Homo sapiens ATAT1, Alpha-tubulin N-acetyltransferase 1

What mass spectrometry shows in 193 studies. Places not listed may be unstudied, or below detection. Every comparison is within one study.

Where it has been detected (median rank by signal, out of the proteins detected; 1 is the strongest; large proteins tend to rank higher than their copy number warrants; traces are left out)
- cortical plate	#190 of 2600 (1 study)
- iPSC-derived dopaminergic neurons	#540 of 8800 (1 study)
- subplate	#190 of 830 (1 study)
- cortical organoids	#580 of 4900 (4 studies, 160 to 740)
- cortical neurons	#410 of 2200 (1 study)
- iPSC-derived cortical neurons	#670 of 5500 (2 studies, 580 to 750)
- double-positive cells	#700 of 5800 (1 study)
- neurons	#700 of 5800 (1 study)
- induced neurons	#710 of 5900 (5 studies, 480 to 1500)
- iPSC-derived neuronal cells	#840 of 7600 (1 study)
- pluripotent stem cell-derived neurons	#640 of 4100 (1 study)
- striatum	#290 of 840 (1 study)
- hippocampal graft (Homo sapiens with Mus musculus)	#880 of 7600 (1 study)
- cerebellar white matter	#320 of 890 (1 study)
- cerebellar cortex	#310 of 790 (1 study)
- differentiated neurons	#640 of 3200 (1 study)
- iPSC-derived midbrain dopaminergic neurons	#930 of 6800 (2 studies, 720 to 1100)
- iPSC-derived neurons	#960 of 6900 (5 studies, 510 to 1300)
- dorsal subventricular zone	#330 of 770 (1 study)
- iPSC-derived neural cells	#1200 of 8300 (1 study)
- brain organoids (Homo sapiens with Oropouche virus)	#980 of 5200 (1 study)
- cerebral organoids	#1100 of 5700 (8 studies, middle half 740 to 1600)
- medulloblastoma	#1300 of 7700 (2 studies, 1100 to 1600)
- spinal cord	#450 of 820 (1 study)
- LGG275 astrocytoma cells	#1300 of 5300 (1 study)
- lateral ganglionic eminence	#490 of 770 (1 study)
- medulloblastoma tumor	#1600 of 8300 (1 study)
- telencephalic organoids	#1400 of 5900 (1 study)
- neural progenitor cells	#1600 of 7300 (3 studies, 1300 to 3000)
- substantia nigra	#1300 of 5000 (2 studies, 1100 to 1600)
- MAST109 cells	#1800 of 8700 (1 study)
- differentiated neural progenitor cells	#1500 of 5900 (1 study)
- medial ganglionic eminence	#530 of 760 (1 study)
- brain	#1400 of 4500 (4 studies, 1100 to 2600)
- frontal lobe	#1200 of 3000 (1 study)
- neural stem cell spheroids	#1100 of 2600 (1 study)
- ventricular zone	#1100 of 2600 (1 study)
- brainstem	#1400 of 4000 (1 study)
- temporal cortex	#1600 of 4800 (2 studies, 1600 to 1700)
- hippocampus	#1500 of 4200 (3 studies, 1500 to 2400)
- neural stem cells	#2200 of 8400 (2 studies, 2100 to 2200)
- Mast97 cells	#2300 of 8700 (1 study)
- KCNR cells	#2300 of 8700 (1 study)
- diffuse intrinsic pontine glioma cells	#1300 of 2600 (1 study)
- midbrain organoids	#1600 of 4400 (2 studies, 260 to 3000)
- cerebellum	#1800 of 3700 (2 studies, 1600 to 2000)
- prefrontal cortex	#2800 of 8500 (1 study)
- brainstem organoids	#1600 of 3000 (1 study)
- cerebral cortex	#2100 of 4600 (6 studies, 310 to 3700)
- CA1 region of hippocampus	#2300 of 5300 (1 study)
- iPSC-derived astrocytes (Homo sapiens with JC polyomavirus)	#2700 of 7600 (1 study)
- glioblastoma tumor	#1800 of 3100 (1 study)
- Flp-In T-REx 293 cells	#3000 of 8300 (1 study)
- white matter	#2000 of 3600 (3 studies, 1200 to 2200)
- entorhinal cortex	#2300 of 4800 (1 study)
- neuroepithelial stem cells	#1900 of 3200 (1 study)
- parietal cortex	#2000 of 3700 (1 study)
- high-grade glioma	#2000 of 3500 (2 studies, 1000 to 2900)
- iPSC-derived astrocytes	#2800 of 6900 (3 studies, 1700 to 4000)
- glioblastoma	#3100 of 8300 (2 studies, 1100 to 5100)
- premotor cortex	#2100 of 3700 (1 study)
- middle temporal gyrus	#2000 of 3200 (1 study)
- umbilical vein endothelial cells	#2900 of 6500 (1 study)
- frontal cortex	#2200 of 3700 (3 studies, 990 to 2700)
- occipital cortex	#2300 of 3800 (1 study)
- sensorimotor cortex	#2100 of 3200 (1 study)
- craniopharyngioma	#2700 of 5300 (1 study)
- Ramos cells	#3100 of 6800 (1 study)
- perirhinal cortex	#2700 of 4900 (1 study)
- D283 Med cells	#3900 of 9600 (1 study)
- LUHMES cells	#2800 of 4700 (2 studies, 2100 to 3500)
- SH-SY5Y cells	#3600 of 7500 (11 studies, middle half 2800 to 3800)
- glioma stem cells	#3900 of 8500 (2 studies, 3000 to 4700)
- embryonic stem cells	#4200 of 9300 (2 studies, 3600 to 4800)
- dentate gyrus	#3200 of 4900 (1 study)
- MDA-MB-468 cells	#4500 of 8800 (2 studies, 4000 to 5000)
- Hs 578T cells	#3600 of 5500 (1 study)
- NCI-H2030 cells	#4000 of 6200 (1 study)
- A431 cells	#4500 of 7900 (1 study)
- EGI-1 cells	#3900 of 5800 (1 study)
- iPSC-derived cardiomyocytes	#5400 of 11000 (1 study)
- melanoma cells	#4400 of 7400 (1 study)
- HEK293 cells	#4500 of 7600 (8 studies, middle half 3000 to 5700)
- SUM159PT cells	#4100 of 6400 (1 study)
- 293T cells (Homo sapiens with Severe acute respiratory syndrome coronavirus 2)	#4500 of 7600 (1 study)
- 293T cells	#4500 of 7600 (1 study)
- T-ALL cells	#4500 of 7500 (1 study)
- induced pluripotent stem cells	#4700 of 8000 (6 studies, 2900 to 6300)
- SK-MEL-147 cells	#4700 of 8000 (1 study)
- cardiac endothelial cells	#4800 of 8400 (1 study)
- Jurkat cells	#4600 of 7500 (6 studies, 3800 to 6100)
- prostate cancer cells	#5200 of 9600 (1 study)
- GSC456 glioblastoma stem cells	#4500 of 7000 (1 study)
- HCT116 cells	#5300 of 9700 (2 studies, 5000 to 5600)
- liver endothelial cells	#4900 of 8400 (1 study)
- HFFF-TERT fibroblasts (Homo sapiens with human cytomegalovirus)	#4600 of 7300 (1 study)
- lung endothelial cells	#5000 of 8500 (1 study)
- HEK293 Flp-In cells	#5100 of 8400 (1 study)
- MDA-MB-231 cells	#5000 of 8000 (4 studies, 4000 to 6200)
- GAMG cells	#4800 of 7400 (1 study)
- blood outgrowth endothelial cells	#5100 of 8300 (1 study)
- SW480 cells	#4700 of 7200 (2 studies, 3200 to 6300)
- Merkel cell carcinoma xenograft tumor (Homo sapiens with Mus musculus)	#5800 of 11000 (1 study)
- U2OS cells	#5200 of 8700 (1 study)
- LPS141 cells	#4600 of 6600 (1 study)
- kidney endothelial cells	#5200 of 8500 (1 study)
- MCF-7 cells	#4800 of 7100 (2 studies, 3800 to 5800)
- brain endothelial cells	#5300 of 8500 (1 study)
- HUVEC	#5400 of 8900 (2 studies, 5300 to 5500)
- HEK293T cells	#4900 of 7300 (6 studies, 4300 to 5700)
- HAP1 cells	#5200 of 7900 (4 studies, 4800 to 6000)
- T-REx-293 cells	#5500 of 8900 (1 study)
- U-87 MG cells	#5000 of 7400 (1 study)
- Flp-In 293 cells	#5200 of 7700 (1 study)
- aortic endothelial cells	#5500 of 8600 (1 study)
- A2780 cells	#5100 of 7300 (1 study)
- SK-MEL-2 cells	#5400 of 8000 (1 study)
- cultured cancer cells	#5700 of 8300 (1 study)
- HepG2 cells	#5900 of 8700 (2 studies, 5200 to 6500)
- SEM cells	#5700 of 8100 (1 study)
- LS180 cells	#6600 of 11000 (1 study)
- Huh7 cells	#6600 of 11000 (1 study)
- foreskin fibroblasts	#6100 of 9000 (1 study)
- 1321N1 cells	#6700 of 11000 (1 study)
- SK-MEL-28 cells	#6800 of 11000 (1 study)
- embryoid bodies	#6500 of 9500 (1 study)
- NCI-H660 cells	#6500 of 9500 (1 study)

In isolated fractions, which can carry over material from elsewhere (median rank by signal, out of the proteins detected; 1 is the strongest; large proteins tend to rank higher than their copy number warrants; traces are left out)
- fetal cortex cerebroids, soluble ECM fraction	#120 of 2800 (1 study)
- iPSC-derived motor neurons, synaptosomes	#240 of 3300 (1 study)
- angular gyrus, sarkosyl-insoluble fraction	#380 of 7500 (1 study)
- fetal cortex cerebroids, insoluble extracellular matrix fraction	#440 of 2500 (1 study)
- fetal cortex cerebroids, cellular CHAPS-soluble fraction	#480 of 2700 (1 study)
- iPSC-derived cortical neurons, insoluble fraction	#530 of 3200 (1 study)

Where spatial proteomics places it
- nucleus (UniProt gives cytoplasm and membrane)	Flp-In 293 cells, HEK293 cells
- cytosol	NCI-H727 cells

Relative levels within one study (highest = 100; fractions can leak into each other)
- HCC1187 cells 100, BT-549 cells 82, LCC2 cells 57, MCF7 cells 53, down to SK-BR-3 cells 36
- MDA-MB-157 cells 100, T47D cells 60, CAL-51 cells 57, SUM149PT cells 56, down to BT-20 cells 37
- cortical neurons 100, neural progenitor cells 6
- embryoid bodies 100, embryonic stem cells 73, foreskin fibroblasts 44
- subplate 100, cerebral cortex 64, striatum 63, cerebellar cortex 61, down to lateral ganglionic eminence 23

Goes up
- 22Rv1 prostate cancer cells vs benign RWPE-1 cells, both in MEM — human 22Rv1 prostate cancer cells vs human RWPE-1 benign prostate epithelial cells — quantified only in 22Rv1 (n=3)
- TGS1 knockdown vs control shRNA — human acute myeloid leukaemia cells — 1.6× (n=3)
- development group (neonates and infants) vs children and adults — brain microvessels isolated from post-mortem human cortex — 5.8× (n=10)
- neurons vs neural progenitor cells — cortical neurons differentiated from human induced pluripotent stem cells vs neural progenitor cells differentiated from human induced pluripotent stem cells — 14× (n=6)
- cortical organoids (IDMA medium) vs undifferentiated iPSCs — 10-week cortical organoids differentiated from human induced pluripotent stem cells vs human induced pluripotent stem cells (UCLiOO017-A-1 line) — 140× (n=3)
- cortical organoids (BrainPhys medium) vs undifferentiated iPSCs — 10-week cortical organoids differentiated from human induced pluripotent stem cells vs human induced pluripotent stem cells (UCLiOO017-A-1 line) — 44× (n=3)
- 14 days of differentiation (PBS) vs undifferentiated — human neural stem cells differentiated in culture for 14 days vs human neural stem cells in culture — 4.1× (n=3)
- 30 days of differentiation vs undifferentiated stem cells — human neocortex-derived neuroepithelial stem cell cultures — 4× (n=3)
- 60 days of differentiation vs undifferentiated stem cells — human neocortex-derived neuroepithelial stem cell cultures — 2.2× (n=3)
- 90 days of differentiation vs undifferentiated stem cells — human neocortex-derived neuroepithelial stem cell cultures — 4.6× (n=3)
- 120 days of differentiation vs undifferentiated stem cells — human neocortex-derived neuroepithelial stem cell cultures — 3.1× (n=2)
- embryoid bodies vs iPSCs — embryoid bodies differentiated from human hi12 iPSCs vs human hi12 induced pluripotent stem cells — 2.7× (n=3)
- embryoid body differentiation vs undifferentiated stem cells — embryoid bodies differentiated from human H9 embryonic stem cells vs human H9 embryonic stem cells — 1.3× (n=3)
- auxin-induced UPF1 depletion (24 h) vs DMSO — human HCT116 cells with auxin-inducible degron-tagged UPF1 — 1.6× (n=4)
- hypoxia (1% O2, 1 week) vs normoxia (21% O2) — human HEK293 wild-type cells — 1.5× (n=3)
- chronic heat stress 39 °C for 4 days vs 37 °C, wild type — human HEK293T cells — 2.1× (n=3)
- MLN4924 vs DMSO in complete medium — human HEK293T cells — 1.6× (n=4)
- MLN4924 vs DMSO in cysteine-free medium — human HEK293T cells — 2.3× (n=4)
- Ngn2-induced neurons (18 days) vs hiPSCs — human hiPSC-derived Ngn2-induced neurons vs human hiPSCs — 34× (n=2)
- day 4 vs day 0 of neuronal differentiation — H9 human embryonic stem cells differentiating into induced neurons by NGN2 induction — 1.7× (n=2)
- day 6 vs day 0 of neuronal differentiation — H9 human embryonic stem cells differentiating into induced neurons by NGN2 induction — 3.7× (n=2)
- day 8 vs day 0 of neuronal differentiation — H9 human embryonic stem cells differentiating into induced neurons by NGN2 induction — 8.1× (n=2)
- day 10 vs day 0 of neuronal differentiation — H9 human embryonic stem cells differentiating into induced neurons by NGN2 induction — 11× (n=2)
- day 12 vs day 0 of neuronal differentiation — H9 human embryonic stem cells differentiating into induced neurons by NGN2 induction — 11× (n=2)
- 9 days of differentiation vs undifferentiated iPSCs — human iPSC-derived NGN2-induced glial-free excitatory neurons (igNeurons) differentiated from iPSCs — 20× (n=3)
- day 15 vs day 9 of differentiation — human iPSC-derived NGN2-induced glial-free excitatory neurons (igNeurons) differentiated from iPSCs — 1.5× (n=3)
- day 40 neurons vs undifferentiated iPSCs — human iPSC-derived NGN2-induced glial-free excitatory neurons (igNeurons) differentiated from iPSCs — 25× (n=3)
- day 7 of neuronal induction vs undifferentiated iPSCs — human iPSC-derived cells carrying doxycycline-inducible NGN2, cultured feeder-free — 18× (n=3)
- day 14 of neuronal induction vs undifferentiated iPSCs — human iPSC-derived cells carrying doxycycline-inducible NGN2, cultured feeder-free — 30× (n=3)
- iPSC 201B7 vs parental dermal fibroblasts — human induced pluripotent stem cells 201B7 vs human dermal fibroblasts HDF1388 in culture — quantified only in iPSC (n=3)
- day 3 of neuronal differentiation vs undifferentiated iPSCs — human KOLF2.1J iPSCs differentiated into neurons in culture — 3.9× (n=5)
- day 7 of neuronal differentiation vs undifferentiated iPSCs — human KOLF2.1J iPSCs differentiated into neurons in culture — 21× (n=5)
- day 10 of neuronal differentiation vs undifferentiated iPSCs — human KOLF2.1J iPSCs differentiated into neurons in culture — 35× (n=5)
- day 14 of neuronal differentiation vs undifferentiated iPSCs — human KOLF2.1J iPSCs differentiated into neurons in culture — 43× (n=5); this study has 2 more such comparisons
- day 4 of differentiation vs day 0 iPSCs — human Ff-I01 iPSCs differentiated into hepatocyte-like cells in 2D culture — 1.6× (n=2)
- differentiation day 3 (72 h) vs proliferating myoblasts (day -1) — immortalized human KM155C25 skeletal muscle satellite cells — 1.3× (n=3)
- differentiation day 4 (96 h) vs proliferating myoblasts (day -1) — immortalized human KM155C25 skeletal muscle satellite cells — 1.5× (n=3)
- day 15 of differentiation vs day 0, wild type — human LUHMES cells differentiated towards neurons in culture — 11× (n=3)
- large cell neuroendocrine carcinoma vs adenocarcinoma — early-stage non-small cell lung cancer tumours — 1.5× (n=10)
- differentiation time point 10 vs time point 1 — human iPSC-derived patterned motor neurons — 7.5× (n=2)
- IGF1 supplementation vs none, day 5 of differentiation — primary human myotubes differentiated in culture from skeletal muscle myoblasts in serum-free medium — 2.8× (n=4)
- day 10 vs day 1 of differentiation, without IGF1 — primary human myotubes differentiated in culture from skeletal muscle myoblasts in serum-free medium — 3.3× (n=4)
- day 10 vs day 1 of differentiation, with IGF1 — primary human myotubes differentiated in culture from skeletal muscle myoblasts in serum-free medium — 1.7× (n=4)
- neural progenitor cells vs pluripotent stem cells — neural progenitor cells differentiated from human induced pluripotent stem cells vs human induced pluripotent stem cells — quantified only in NPC (n=6)
- day 21 neural stem cells vs day 0 iPSCs — 3D neural stem cell spheroids derived from human SBAD2 iPSCs by neural induction vs human SBAD2 induced pluripotent stem cells — quantified only in D21 control (n=5)
- day 3 vs day 0 of neuronal induction, 2D culture — human ReNcell neural stem cells differentiated into neurons — 2× (n=2)
- day 8 vs day 0 of neuronal induction, 2D culture — human ReNcell neural stem cells differentiated into neurons — 3.3× (n=2)
- day 18 vs day 0 of neuronal induction, 2D culture — human ReNcell neural stem cells differentiated into neurons — 3.1× (n=2)
- day 3 vs day 0 of neuronal induction, 3D culture — human ReNcell neural stem cells differentiated into neurons — 1.7× (n=2); this study has 2 more such comparisons
- retinoic acid (7 days) vs vehicle — human SH-SY5Y neuroblastoma cells — quantified only in RA 7 d (n=3)
- differentiated vs undifferentiated, wild type — human SH-SY5Y neuroblastoma cells — 2.6× (n=3)
- heterozygous USP7 knockout vs wild type, undifferentiated — human SH-SY5Y neuroblastoma cells — 1.5× (n=3)
- acidic pH 6.4 vs pH 7.4, both in hypoxia — human SW1222 colorectal cancer cells — 1.7× (n=3)
- day 90 vs day 60 — intact dorsal forebrain-enriched telencephalic organoids grown from human H9 embryonic stem cells — 1.4× (n=3)

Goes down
- schizophrenia patient-derived vs healthy control-derived — cerebral organoids (35-40 days in vitro) differentiated from human induced pluripotent stem cells — 1.7× (n=8)
- BRG1 knockout after 8 months vs early time point — human HCT116 colorectal cancer cells — 1.3× (n=2)
- AAV5 triple transfection (72 h) vs mock transfection — human FreeStyle 293-F (HEK293) suspension cells — 2× (n=3)
- FLAG-UPF3A overexpression vs wild type — human HEK293 cells — quantified only in wild type (n=4)
- MG132 vs DMSO in complete medium — human HEK293T cells — 1.6× (n=4)
- PNPLA3-I148M vs wild-type PNPLA3 — human Hep3B hepatoma cells with endogenous PNPLA3 (HiBiT-tagged) — 1.3× (n=8)
- day 1 vs day 0 of neuronal differentiation — H9 human embryonic stem cells differentiating into induced neurons by NGN2 induction — 1.5× (n=2)
- JC polyomavirus infection (day 28) vs mock infection — small extracellular vesicles from the supernatant of human iPSC-derived astrocytes — 1.8× (n=4)
- day 17 of differentiation vs day 0 iPSCs — human Ff-I01 iPSCs differentiated into hepatocyte-like cells in 2D culture — 2.1× (n=2)
- day 21 of differentiation vs day 0 iPSCs — human Ff-I01 iPSCs differentiated into hepatocyte-like cells in 2D culture — 2.2× (n=3)
- day 59 duct-like organoids vs day 13 pancreatic progenitors — pancreatic cells differentiated in vitro from human embryonic stem cell line HUES8 — 1.6× (n=3)

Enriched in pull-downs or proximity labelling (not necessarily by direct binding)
- BirA-0N4R-Tau vs BirA alone — streptavidin pull-downs of biotinylated proteins from human MAPT-knockout iPSC-derived glutamatergic neurons — quantified only in BirA-0N4R (n=3)
- YFP-PML pull-down vs wild-type control pull-down, both untreated — anti-GFP nanobody pull-downs from nuclear extracts of human U2OS cells — 2× (n=4)

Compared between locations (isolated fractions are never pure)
- density fraction 4 (endo-lysosomal-enriched EVs) vs fraction 1 (plasma membrane-enriched EVs) — extracellular vesicles isolated by density gradient from postmortem brain tissue of individuals with Alzheimer's disease — 4× higher (n=8)
- DCX-YFP positive vs negative cells, time point 2 — FACS-sorted cells from human cerebral organoids carrying a DCX-YFP reporter — 7.2× higher (n=3)
- cortical plate vs ventricular zone — microdissected layers of human developing neocortex — 5.6× higher (n=4, technical repeats)
- foreskin fibroblasts vs H9 embryonic stem cells — Homo sapiens — 1.7× lower (n=3)
- neurites vs somata, wild-type ZNF804A — Homo sapiens iPSC-derived cortical neurons — 1.9× higher (n=5)
- hSYN1::dTomato+ neurons vs SOX2::EGFP+ progenitors at day 40 — Homo sapiens — 1.9× higher (n=3)
- hSYN1::dTomato+ neurons vs SOX2::EGFP+ progenitors at day 60 — Homo sapiens — 1.7× higher (n=3)
- hSYN1::dTomato+ neurons vs SOX2::EGFP+ progenitors at day 90 — Homo sapiens — 1.8× higher (n=3)
- hSYN1::dTomato+ neurons vs SOX2::EGFP+ progenitors at day 120 — Homo sapiens — 1.9× higher (n=3)

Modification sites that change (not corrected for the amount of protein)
- S270 phosphorylation (Q5SQI0): doxycycline-induced KRAS G12D vs vehicle — human iPSC-derived alveolar epithelial type 2 cells carrying doxycycline-inducible KRAS G12D — 1.6× lower (n=4)
- S272 phosphorylation (Q5SQI0): orthochromatic stage vs polychromatophilic stage — FACS-sorted erythroid cells from in vitro differentiation of human CD34+ hematopoietic stem and progenitor cells — 2.8× lower (n=4)
- S272 phosphorylation (Q5SQI0): Salmonella infection (30 min) vs uninfected — human HCT116 cells — 2.6× lower (n=3)
- S272 phosphorylation (Q5SQI0): DYRK1B-SFB overexpression (doxycycline, 36 h) vs DYRK1B control line — human RPE1 epithelial cells — 1.5× higher (n=2)
- S272 and/or S276 phosphorylation (Q5SQI0): cisplatin for 24 h vs untreated, V5-CT45 cells — human OVCAR5 ovarian cancer cells — 7.4× higher (n=4)
- S276 phosphorylation (Q5SQI0): orthochromatic stage vs polychromatophilic stage — FACS-sorted erythroid cells from in vitro differentiation of human CD34+ hematopoietic stem and progenitor cells — 2.2× lower (n=4)
- S276 phosphorylation (Q5SQI0): activation for 6 h vs unstimulated — human Jurkat T cells — 1.9× lower (n=3)
- S276 phosphorylation (Q5SQI0): DYRK1B-SFB overexpression (doxycycline, 36 h) vs DYRK1B control line — human RPE1 epithelial cells — 1.3× higher (n=2)
- S276 phosphorylation (Q5SQI0): 4 days vs 0 min of differentiation — human pluripotent stem cells differentiating into cerebral organoids — 1.6× higher (n=4)
- S276 phosphorylation (Q5SQI0): 8 days vs 0 min of differentiation — human pluripotent stem cells differentiating into cerebral organoids — 1.9× higher (n=4)
- S315 phosphorylation (Q5SQI0): 10% serum (10 min) vs untreated — human cardiac myocytes (HCM) in culture — 2.5× lower (n=4)
- S315 phosphorylation (Q5SQI0): 10% serum (10 min) vs untreated — human DLD-1 cells — 2.1× lower (n=4)
- S315 phosphorylation (Q5SQI0): MRTX1257 (24 h) vs DMSO — human NCI-H358 lung cancer cells — 1.5× higher (n=4)
- S315 phosphorylation (Q5SQI0): 10% serum (10 min) vs untreated — human HaCaT cells — 4× lower (n=4)
- S315 phosphorylation (Q5SQI0): Salmonella infection (30 min) vs uninfected — human HCT116 cells — 3.9× lower (n=3)
- S315 phosphorylation (Q5SQI0): Salmonella infection for 2 h vs 30 min — human HCT116 cells — 2.5× higher (n=3)
- S315 phosphorylation (Q5SQI0): monkeypox virus infection (24 h) vs mock — human foreskin fibroblast HFF-1 cells — 1.8× lower (n=5)
- S315 phosphorylation (Q5SQI0): 10% serum (10 min) vs untreated — human MIA PaCa-2 cells — 1.6× lower (n=4)
- S315 phosphorylation (Q5SQI0): 10% serum (10 min) vs untreated — human ML-1 cells — 1.9× lower (n=4)
- S315 phosphorylation (Q5SQI0): DYRK1B-SFB overexpression (doxycycline, 36 h) vs DYRK1B control line — human RPE1 epithelial cells — 1.4× lower (n=2)
- S315 phosphorylation (Q5SQI0): 8 days vs 0 min of differentiation — human pluripotent stem cells differentiating into cerebral organoids — 2× higher (n=4)
- S315 phosphorylation (Q5SQI0): 10 µM L41 (72 h) vs untreated — human U251 glioblastoma cells — 2.4× higher (n=4)